Title: PF3D7_1009000 diphthine methyl ester synthase, Plasmodium falciparum

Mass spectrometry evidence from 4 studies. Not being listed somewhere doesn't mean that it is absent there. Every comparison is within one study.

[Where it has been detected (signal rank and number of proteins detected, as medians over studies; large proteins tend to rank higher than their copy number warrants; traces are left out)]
• stage V gametocytes: #1200 of 2300 (1 study)
• cultured cells: #2200 of 3800 (2 studies, 1700 to 2700)
• asexual blood stage (Plasmodium falciparum with Homo sapiens): #2900 of 5900 (1 study)

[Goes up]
• GID1 knockout vs wild type [Plasmodium falciparum parasites in cultured human red blood cells, whole cell lysate]: 1.6-fold (n=5)